Proteins captured by estrogen receptor alpha chromatin immunoprecipitation from human MCF-7 breast cancer cells

Estrogen receptor alpha (ERα, encoded by ESR1) is a hormone-activated transcription factor that drives growth of hormone-responsive breast cancer and is the target of endocrine therapies. MCF-7 cells, an ERα-positive breast cancer line, were crosslinked with formaldehyde. Their chromatin was sonicated and immunoprecipitated with an anti-ERα antibody, and the result was compared with a non-specific rabbit IgG pull-down.

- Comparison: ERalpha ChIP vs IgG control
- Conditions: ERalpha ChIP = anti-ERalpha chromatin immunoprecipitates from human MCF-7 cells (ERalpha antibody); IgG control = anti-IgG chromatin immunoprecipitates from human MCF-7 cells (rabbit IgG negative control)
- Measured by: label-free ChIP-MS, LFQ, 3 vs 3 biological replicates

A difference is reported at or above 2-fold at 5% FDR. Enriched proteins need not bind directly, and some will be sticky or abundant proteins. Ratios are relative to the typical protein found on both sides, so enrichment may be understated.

Of 1564 proteins compared, 9 were enriched.

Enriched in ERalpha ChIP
Symbol	Description	Fold
ESR1	Estrogen receptor	320×
GREB1	Protein GREB1	8.5×
UTP11	Probable U3 small nucleolar RNA-associated protein 11	2.8×
NCOA3	Nuclear receptor coactivator 3	2.6×
NGDN	Neuroguidin	2.2×
NOL8	Nucleolar protein 8	2.2×
NEPRO	Nucleolus and neural progenitor protein	2.1×

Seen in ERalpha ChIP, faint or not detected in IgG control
Symbol	Protein name	Replicates detected
MAK16	Protein MAK16 homolog	3/3
UBR2	E3 ubiquitin-protein ligase UBR2	3/3

The receptor itself is enriched far above all other proteins. It is joined by GREB1, a classic estrogen-responsive ERα cofactor, and by NCOA3 (SRC-3), a steroid receptor coactivator. Several nucleolar ribosome-biogenesis factors (UTP11, NGDN, NOL8, NEPRO, MAK16) are also enriched, which may reflect chromatin-bound background rather than specific partners of the receptor.